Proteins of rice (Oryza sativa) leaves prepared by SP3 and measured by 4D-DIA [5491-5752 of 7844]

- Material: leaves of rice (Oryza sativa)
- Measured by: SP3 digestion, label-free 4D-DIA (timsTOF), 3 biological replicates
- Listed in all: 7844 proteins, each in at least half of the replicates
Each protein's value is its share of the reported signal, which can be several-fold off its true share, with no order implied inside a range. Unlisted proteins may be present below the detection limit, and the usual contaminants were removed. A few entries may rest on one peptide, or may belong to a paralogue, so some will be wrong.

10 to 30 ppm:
- ACO1 (1-aminocyclopropane-1-carboxylate oxidase 1) [Q0J1C1]
- ADA2 (Transcriptional adapter ADA2) [Q75LL6]
- ADF3 (Actin-depolymerizing factor 3) [Q84TB6]
- APY1 (Probable apyrase 1) [Q8H7L6]
- AT7 (Acyl transferase 7) [Q0DKA5]
- B1096A10.22-1 (Os01g0855000 protein) [A0A0P0VAG7]
- B1100F03.101 (Protein RER1) [A0A0P0XEN0]
- B1120F06.137 (Os07g0295400 protein) [A0A0P0X528]
- B1147A04.4-2 (Uncharacterized protein B1147A04.4-2) [A0A979HJ81]
- B1377B10.7 (Protein kinase domain-containing protein) [Q10DU1]
- BGLU28 (Beta-glucosidase 28) [Q7EXZ4]
- CAMK1 (Calcium/calmodulin-dependent serine/threonine-protein kinase 1) [Q10KY3]
- CML24 (Probable calcium-binding protein CML24) [Q7XHW4]
- CPK17 (Calcium-dependent protein kinase 17) [Q7XIM0]
- CRSH3 (GTP diphosphokinase CRSH3, chloroplastic) [Q75IS2]
- CSLE1 (Cellulose synthase-like protein E1) [Q651X7]
- CYP75B3 (Flavonoid 3'-monooxygenase CYP75B3) [Q7G602]
- D3 (F-box/LRR-repeat MAX2 homolog) [Q5VMP0]
- DTM1 (Signal peptidase complex-like protein DTM1) [Q7XI45]
- EIN2 (Protein ETHYLENE-INSENSITIVE 2) [Q0D8I9]
- EX2 (Protein EXECUTER 2, chloroplastic) [Q657X6]
- EXPA5 (Expansin-A5) [Q6ZGU9]
- GPA1 (Guanine nucleotide-binding protein alpha-1 subunit) [Q0DJ33]
- GT6 (Probable glycosyltransferase 6) [Q2R2W8]
- HCT4 (Hydroxycinnamoyltransferase 4) [Q5SMM6]
- HMA9 (Cation-transporting ATPase HMA5) [A0A0P0X004]
- HSP22.3 (22.3 kDa class VI heat shock protein) [Q6AUW3]
- KIN7E (Kinesin-like protein KIN-7E, chloroplastic) [B9FFA3]
- LAC25 (Laccase-25) [Q0IP28]
- LOC_Os10g22430 (Chitin-inducible gibberellin-responsive protein 2, putative, expressed) [Q339D4]
- LOC_Os10g41534 (ICE-like protease p20 domain containing protein, expressed) [Q108Y0]
- LOC_Os11g07500 (HUA enhancer 2) [B9G9P0]
- LOC_Os11g07690 (Dirigent protein) [Q0IU80]
- LOC_Os11g07960 (Os11g0182200 protein) [A0A0P0XZV0]
- LOC_Os11g08940 (Dna-directed rna polymerase ii 8.2 kDa polypeptide (Ec 2.7.7.6)(Rpb10) (Rp10) (Abc10)) [A0A0P0XZX0]
- LOC_Os12g01260 (Sec61beta family protein, expressed) [Q2QYX6]
- LOC_Os12g37570 (Protein kinase family protein, putative, expressed) [H2KX53]
- LPR5 (Multicopper oxidase LPR1 homolog 5) [A2ZNT5]
- MPK14 (Mitogen-activated protein kinase 14) [Q75KK8]
- OJ1006_H01.125 (3-glucanase) [Q6Z923]
- OJ1119_A01.22-1 (Phosphatidylinositol 4-phosphate 5-kinase) [A3ACT5]
- OJ1294_F06.26-1 (Chloroplast SRP receptor cpFtsY) [A0A9K3Y7C5]
- OJ1351_C05.119 (Reticulon-like protein) [A0A0P0X2C4]
- OJ1442_E05.30 (peptidylprolyl isomerase) [A0A0P0VE03]
- Os01g0120500 (Os01g0120500 protein) [A0A0N7KC86]
- Os01g0151500 (Glutathione hydrolase) [A0A0P0UYM7]
- Os01g0164200 (Os01g0164200 protein) [A0A0N7KCE0]
- Os01g0169400 (LOB domain protein 25) [A0AA97PYM4]
- Os01g0173900 (Os01g0173900 protein) [A0A0P0UYN4]
- Os01g0223900 (Receptor-like serine/threonine-protein kinase) [Q0JPG6]
- Os01g0294700 (Peroxidase) [A0A0P0V1A3]
- Os01g0322800 (WD40 repeat-containing protein SMU1) [A0A0P0V2A3]
- Os01g0327600 (Os01g0327600 protein) [A0A0P0V1T8]
- Os01g0588000 (Os01g0588000 protein) [Q0JLN2]
- Os01g0616600 (Membrane-associated salt-inducible protein-like) [A0A0P0V592]
- Os01g0651800 (Phospholipase A1-II 3) [Q8RZ40]
- Os01g0656600 (Os01g0656600 protein) [Q5SN02]
- Os01g0692100 (Glutathione S-transferase) [A0A8J8XJ90]
- Os01g0698300 (Os01g0698300 protein) [A0A0P0V704]
- Os01g0706500 (Os01g0706500 protein) [A0A0P0V753]
- Os01g0775200 (IFA-binding protein-like) [B9ETA2]
- Os01g0813500 (Vacuolar protein-sorting-associated protein 36) [Q0JIB4]
- Os01g0814800 (Cysteine synthase) [Q0JIA3]
- Os01g0818000 (Os01g0818000 protein) [A0A0P0V9N6]
- Os01g0876900 (Os01g0876900 protein) [Q8L4C2]
- Os01g0891300 (Allyl alcohol dehydrogenase) [A0A9K3Y7B5]
- Os01g0901200 (Os01g0901200 protein) [A0A0P0VBR6]
- Os01g0926400 (Probable glucuronosyltransferase Os01g0926400) [Q8S1X9]
- Os01g0934100 (Os01g0934100 protein) [Q0JGA6]
- Os01g0957000 (Probable NAD kinase 1) [Q5JK52]
- Os01g0961200 (CBS domain-containing protein-like) [A0A0P0VD91]
- Os01g0971400 (Cysteine protease CP1) [A0A8J8XD09]
- Os02g0102400 (Os02g0102400 protein) [Q6YU81]
- Os02g0128600 (ADP-ribosylation factor) [A0A0P0VE95]
- Os02g0640300 (Os02g0640300 protein) [A0A0P0VM66]
- Os02g0751600 (peptidylprolyl isomerase) [B9F308]
- Os02g0754700 (histidine--tRNA ligase) [A3ABH0]
- Os02g0755900 (Glycosyltransferase) [B7EMD8]
- Os02g0771700 (Beta-1,3-glucanase) [A0A0P0VQ77]
- Os02g0817900 (Os02g0817900 protein) [A0A0N7KGC0]
- Os02g0821800 (rRNA 2'-O-methyltransferase fibrillarin) [A0A0N7KGC5]
- Os03g0116400 (RHOMBOID-like protein) [A0A8J8XM29]
- Os03g0166000 (Os03g0166000 protein) [Q0DUV2]
- Os03g0200700 (SURF1-like protein) [A3AF61]
- Os03g0227400 (Os03g0227400 protein) [B9F6L2]
- Os03g0247000 (Os03g0247000 protein) [Q0DTH7]
- Os03g0289200 (Protein YIP) [A0A8J8YHT2]
- Os03g0290500 (Os03g0290500 protein) [A0A0P0VWA1]
- Os03g0356638 (Os03g0356638 protein) [A0A0P0VYD4]
- Os03g0369800 (Os03g0369800 protein) [Q0DRM9]
- Os03g0397700 (Os03g0397700 protein) [A0A0N7KHE3]
- Os03g0670100 (Os03g0670100 protein) [Q0DPQ6]
- Os03g0670200 (GPI mannosyltransferase 1) [Q0DPQ5]
- Os03g0730000 (Os03g0730000 protein) [A0A8J8XNL6]
- Os03g0802700 (DEAD-box ATP-dependent RNA helicase 27) [Q84T03]
- Os03g0833900 (Deoxycytidine deaminase) [B9F7G1]
- Os03g0850200 (Cytochrome P450) [Q10AJ8]
- Os03g0857500 (Os03g0857500 protein) [A0A9K3Y6S3]
- Os03g40310 (Peptidyl-prolyl cis-trans isomerase) [A3AK71]
- Os04g0244800 (OSJNBa0091C12.3 protein) [A0A0P0W892]
- Os04g0350100 (Cysteine proteinase inhibitor 10) [P0C579]
- Os04g0370100 (Os04g0370100 protein) [A0A0P0W979]
- Os04g0412200 (Ferredoxin) [A3ATN1]
- Os04g0438500 (OSJNBa0006B20.20 protein) [A0A0P0WAS4]
- Os04g0450200 (Os04g0450200 protein) [A3AUC1]
- Os04g0480400 (Os04g0480400 protein) [B7EFQ5]
- Os04g0502800 (Os04g0502800 protein) [B9FFZ5]
- Os04g0584800 (OSJNBa0013K16.4 protein) [A0A0P0WDZ9]
- Os04g0599700 (OSJNBa0083N12.6 protein) [B9FCA4]
- Os04g0603000 (glucose-6-phosphate 1-epimerase) [A0A0P0WEC1]
- Os04g0619500 (OSJNBa0058K23.12 protein) [A0A0N7KJQ2]
- Os04g0685200 (Os04g0685200 protein) [B9FDE4]
- Os04g0692100 (Os04g0692100 protein) [B9FDS0]
- Os05g0159300 (GDSL lipase/acylhydrolase) [A0A5S6RC95]
- Os05g0182201 (Hypoxanthine phosphoribosyltransferase) [A0A0P0WIZ3]
- Os05g0255600 (ATP-binding protein) [B9FNI6]
- Os05g0314100 (Small nuclear ribonucleoprotein Sm D2) [B9FNU1]
- Os05g0380300 (NBS-LRR resistance protein) [A0A0P0WLQ7]
- Os05g0400700 (DNA-directed RNA polymerase subunit) [A0A0P0WLZ8]
- Os05g0458100 (peptidylprolyl isomerase) [A0A0P0WNC9]
- Os05g0513200 (Os05g0513200 protein) [A0A0P0WPJ6]
- Os05g0526400 (Reticulon-like protein) [B9FH17]
- Os06g0116600 (Os06g0116600 protein) [A0A0P0WRZ1]
- Os06g0127200 (Os06g0127200 protein) [B9FRA0]
- Os06g0129900 (Os06g0129900 protein) [A3B812]
- Os06g0155500 (Elicitor inducible gene product EIG-I24) [A3B8I8]
- Os06g0224200 (Glutaredoxin-related-like protein) [A0A0P0WUR2]
- Os06g0264500 (Os06g0264500 protein) [Q5Z6P7]
- Os06g0472200 (Os06g0472200 protein) [A3BBQ4]
- Os06g0500700 (Os06g0500700 protein) [B7F8Q5]
- Os06g0649900 (Os06g0649900 protein) [A3BE42]
- Os06g0700500 (Os06g0700500 protein) [B9FQQ8]
- Os07g0192000 (AAA-type ATPase-like) [A0A0P0X3E6]
- Os07g0415200 (Large ribosomal subunit protein uL23m) [Q0D6Z9]
- Os07g0568300 (Zinc finger CCCH domain-containing protein 50) [Q84SL2]
- Os07g0570700 (Ribosome-recycling factor, chloroplastic) [A3BLC3]
- Os07g0660200 (Os07g0660200 protein) [B9FUP1]
- Os08g0104700 (1-phosphatidylinositol-3-phosphate 5-kinase) [A0A0N7KP50]
- Os08g0107500 (Os08g0107500 protein) [B9FYP5]
- Os08g0133700 (cysteine dioxygenase) [A0A0P0XBC2]
- Os08g0143400 (Lysine-specific histone demethylase 1 homolog 2) [Q6YYZ1]
- Os08g0155400 (Os08g0155400 protein) [A3BPR8]
- Os08g0179900 (Os08g0179900 protein) [A0A0P0XCI4]
- Os08g0427900 (Os08g0427900 protein) [Q0J5K6]
- Os08g0440500 (Os08g0440500 protein) [A3BTJ0]
- Os08g0465700 (Cyt-P450 monooxygenase) [A3BTY3]
- Os08g0543900 (Os08g0543900 protein) [A0A0P0XJA4]
- Os08g0558200 (Auxin-regulated protein) [A3BVQ4]
- Os09g0133700 (N-acetyl-D-glucosamine kinase) [A3BWA2]
- Os09g0407950 (Os09g0407950 protein) [A0A0P0XMB6]
- Os09g0460800 (Os09g0460800 protein) [A3BZL8]
- Os09g0481300 (Os09g0481300 protein) [A0A0P0XN73]
- Os09g0498800 (O-fucosyltransferase family protein) [B9G4E0]
- Os09g0501100 (Os09g0501100 protein) [A0A0P0XNR3]
- Os09g0516900 (C2 domain-containing protein-like) [A0A0P0XQ46]
- Os10g0159600 (Os10g0159600 protein) [B9G7L5]
- Os10g0170300 (GPI ethanolamine phosphate transferase 3) [B9G7Q2]
- Os10g0365300 (Glutathione S-transferase) [A0A0P0XTB3]
- Os10g0534500 (Os10g0534500 protein) [Q0IW40]
- Os10g0544500 (Os10g0544500 protein) [Q0IW00]
- Os11g0153700 (signal-recognition-particle GTPase) [A0A0P0XZH8]
- Os11g0189600 (Parkeol synthase) [H2KWF1]
- Os11g0240900 (Os11g0240900 protein) [A0A0N7KSP3]
- Os11g0657100 (Os11g0657100 protein) [A0A8J8YAI7]
- Os12g0117800 (Os12g0117800 protein) [A3C813]
- Os12g0481100 (DEAD-box ATP-dependent RNA helicase 28) [Q0INC5]
- Os12g0515500 (Zinc finger CCCH domain-containing protein 67) [Q2QPW2]
- Os12g0548450 (Os12g0548450 protein) [A0A8J8YMT6]
- Os12g0560400 (DNA-directed RNA polymerase subunit) [A0A8J8YKF7]
- Os12g0609500 (Os12g0609500 protein) [A0A8J8XMH3]
- Os12g0639800 (Os12g0639800 protein) [A0A0P0YCQ1]
- OSJNAb0015J03.11 (RRM domain-containing protein) [Q7G533]
- OSJNBa0010K08.27 (RNA helicase) [Q6K4U8]
- OSJNBa0041M06.2 (OSJNBa0041M06.2 protein) [A3ASF7]
- OSJNBa0065F09.12 (AT hook-containing MAR binding protein) [A3AIQ2]
- OSJNBb0015I02.18 (Iron-sulfur cluster-binding protein) [Q75HI6]
- OSJNBb0016H12.22 (Os03g0737300 protein) [A3AMH3]
- OSJNBb0024F06.13 (Myosin heavy chain-like) [Q5ZB07]
- OsJ_02859 (Arp2/3 complex 34 kDa subunit) [B9EYD9]
- OsJ_03171 (Uncharacterized protein) [A0A8J8YQV6]
- OsJ_03246 (1,4-alpha-D-glucan glucanohydrolase) [B9EZ51]
- OsJ_03625 (Protein MON2 homolog) [B9ET94]
- OsJ_04374 (Uncharacterized protein) [B9EVA7]
- OsJ_04415 (Uncharacterized protein) [B9EVD1]
- OsJ_04873 (Uncharacterized protein) [A3A1U5]
- OsJ_04940 (AP-3 complex subunit beta) [Q5JMD3]
- OsJ_05029 (beta-fructofuranosidase) [A3A285]
- OsJ_05461 (Thioredoxin domain-containing protein) [A3A3D1]
- OsJ_05484 (Phytocyanin domain-containing protein) [A3A3E9]
- OsJ_05508 (Protein kinase domain-containing protein) [B9F374]
- OsJ_06961 (WD40 repeat protein) [A0A8J8Y9D6]
- OsJ_07774 (Ubiquitin carboxyl-terminal hydrolase) [B9F1F4]
- OsJ_08592 (adenylate kinase) [A3ABX4]
- OsJ_08723 (non-specific serine/threonine protein kinase) [B9F414]
- OsJ_08785 (Nudix hydrolase domain-containing protein) [B9F444]
- OsJ_09163 (Uncharacterized protein) [B9FAF7]
- OsJ_09261 (1,3-beta-glucan synthase) [B9FAW0]
- OsJ_09449 (RRM domain-containing protein) [B9FBD9]
- OsJ_10360 (RING-type domain-containing protein) [B9F7C9]
- OsJ_10481 (Uncharacterized protein) [A3AGZ5]
- OsJ_10704 (Protein kinase domain-containing protein) [A0A8J8XW75]
- OsJ_11086 (30S ribosomal protein S11, chloroplastic) [A0A8J8XYX1]
- OsJ_12060 (Pyruvate kinase) [A3ALA5]
- OsJ_12325 (UBC core domain-containing protein) [B9FB63]
- OsJ_12608 (Cytochrome b5 heme-binding domain-containing protein) [A3AMT2]
- OsJ_13507 (OSJNBa0094O15.14 protein) [Q7XXI8]
- OsJ_14578 (Nodulin-like domain-containing protein) [A3AT90]
- OsJ_14914 (UPF3 domain-containing protein) [A0A8J8YN69]
- OsJ_15433 (Uncharacterized protein) [B9FG41]
- OsJ_15450 (Peptidoglycan binding-like domain-containing protein) [B9FG48]
- OsJ_16925 (ABC transporter domain-containing protein) [A0A8J8YDY6]
- OsJ_17667 (Elp3/MiaA/NifB-like radical SAM core domain-containing protein) [B9FNA6]
- OsJ_18483 (Fe2OG dioxygenase domain-containing protein) [B9FIC9]
- OsJ_18730 (Mediator of RNA polymerase II transcription subunit 13) [B9FPV8]
- OsJ_18875 (pyruvate decarboxylase) [B9FJL1]
- OsJ_20607 (Uncharacterized protein) [B9FS78]
- OsJ_20707 (Uncharacterized protein) [A3B9Z0]
- OsJ_20861 (Fungal lipase-like domain-containing protein) [B9FSK9]
- OsJ_21710 (Serine/threonine-protein phosphatase 2A 55 kDa regulatory subunit B) [A3BCT2]
- OsJ_22874 (Peroxidase) [B9FV80]
- OsJ_23641 (Uncharacterized protein) [A3BI26]
- OsJ_25626 (Nuclear pore complex protein NUP214) [B9FUY2]
- OsJ_26729 (Reticulon-like protein) [B9G026]
- OsJ_26936 (RNA helicase) [B9G0E3]
- OsJ_30169 (VASt domain-containing protein) [B9G4T6]
- OsJ_30349 (Palmitoyltransferase DHHC domain-containing protein) [B9G536]
- OsJ_30757 (Uncharacterized protein) [B9G7K0]
- OsJ_31660 (RRM domain-containing protein) [B9G5X5]
- OsJ_32024 (DNA-directed RNA polymerase subunit beta) [B9G6G0]
- OsJ_32831 (non-reducing end alpha-L-arabinofuranosidase) [A3C895]
- OsJ_33104 (Sec1 family domain-containing protein MIP3) [B9G9L2]
- OsJ_33861 (Ubiquitin carboxyl-terminal hydrolase) [B9GAM6]
- OsJ_34190 (Uncharacterized protein) [B9GB41]
- OsJ_34421 (PPIase cyclophilin-type domain-containing protein) [A3CCR6]
- OsJ_35527 (CCR4-NOT transcription complex subunit 11) [B9GCA9]
- OsJ_35921 (Rhodanese domain-containing protein) [A0A8J8XXA4]
- OsJ_36515 (Phosphoinositide phospholipase C) [A0A8J8XWU8]
- OsJ_36827 (WD repeat-containing protein 75 second beta-propeller domain-containing protein) [B9GE78]
- P0015C07.37-1 (Transmembrane protein 18) [A3BNU6]
- P0017D10.7 (glutathione transferase) [A0A0P0WME9]
- P0018C07.124 (Integral membrane protein-like) [A0A0P0X9T7]
- P0453H10.11 (EF-hand domain-containing protein) [A0A0P0VFS4]
- P0481E08.11-1 (NPSN12) [A0A0P0X0V3]
- P0524E08.116 (Os07g0623600 protein) [A0A0P0X9B7]
- P0544B02.28 (Integrase-type domain-containing protein) [A0A0P0VFJ8]
- P0551C06.44-1 (ABC1-like) [A0A0P0VBZ5]
- P0557A01.81 (Drought-inducible protein 1OS) [A0A979HK84]
- P0582D05.131 (Non-phototropic hypocotyl 3 (NPH3)/phototropic response protein) [Q0J877]
- P0592E11.17-1 (STH1 protein) [Q656N0]
- P0604E01.39 (WAT1-related protein) [A0A0P0XJN4]
- P0627E03.21 (Methyltransferase) [A0A0P0VPU7]
- P0663E10.10-1 (Os01g0633200 protein) [Q7F0H1]
- P0677H08.22 (Aspartic proteinase nepenthesin I) [A0A9K3Y735]
- P0695H10.22 (SF21-like protein) [Q5N8Y4]
- P0703B01.21-1 (ABC transporter) [B9F0P9]
- PDRP1 (Probable pyruvate, phosphate dikinase regulatory protein, chloroplastic) [Q8GVP6]
- PHOT1B (Phototropin-1B) [Q2RBR1]
- RBP-208 (RNA-binding protein 208) [Q6YZW2]
- RIBA3 (Probable monofunctional riboflavin biosynthesis protein RIBA 3, chloroplastic) [Q6L506]
- rps14 (Small ribosomal subunit protein uS14c) [P0C467]
- SPPL1 (Signal peptide peptidase-like 1) [Q7G7C7]
- URM1 (Ubiquitin-related modifier 1 homolog) [Q0D6M1]